# Pseudomonas aeruginosa PA5074 (Probable ATP-binding component of ABC transporter)

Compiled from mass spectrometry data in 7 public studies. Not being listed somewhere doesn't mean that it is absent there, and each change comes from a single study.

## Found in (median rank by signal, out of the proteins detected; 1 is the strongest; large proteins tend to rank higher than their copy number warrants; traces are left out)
cultured cells (Pseudomonas aeruginosa with Pseudomonas phage phiKZ); rank 1300 of 3300 (1 study)
cultured cells (Pseudomonas aeruginosa with Pseudomonas phage WCHPA-P1); rank 1400 of 3400 (1 study)
cultured cells; rank 1900 of 3500 (6 studies, 1000 to 2600)

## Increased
carbenicillin (4 h) vs untreated 4 h control [Pseudomonas aeruginosa clinical isolate LESB58 grown in cation-adjusted Mueller-Hinton broth]: 1.7× (n=4)